## Drosophila melanogaster SmydA-9 SET and MYND domain containing, arthropod-specific, member 9, isoform A

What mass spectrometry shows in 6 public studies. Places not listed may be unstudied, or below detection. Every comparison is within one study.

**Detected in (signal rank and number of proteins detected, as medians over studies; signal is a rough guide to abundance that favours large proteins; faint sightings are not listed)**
- prepupa — no. 910 of 6900 (1 study)
- larva — no. 1100 of 5100 (2 studies, 780 to 1500)
- whole body — no. 1000 of 4300 (2 studies, 740 to 1300)
- flight muscle — no. 1200 of 2200 (1 study)

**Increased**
- indirect flight muscles of adult Drosophila melanogaster | salm knockdown vs wild type | 12x (n=2)

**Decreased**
- whole Drosophila melanogaster flies | Acetobacter recolonization vs germ-free | 17x (n=3)